== LOC100360846 (Proteasome subunit beta) in Rattus norvegicus ==

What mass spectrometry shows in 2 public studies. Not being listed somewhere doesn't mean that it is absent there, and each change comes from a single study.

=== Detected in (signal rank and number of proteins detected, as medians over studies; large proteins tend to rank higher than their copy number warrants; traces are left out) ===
• spermatids | #280 of 4200 (1 study)
• spermatocytes | #290 of 4300 (1 study)
• Sertoli cells | #330 of 4400 (1 study)
• R28 cells | #2600 of 4200 (1 study)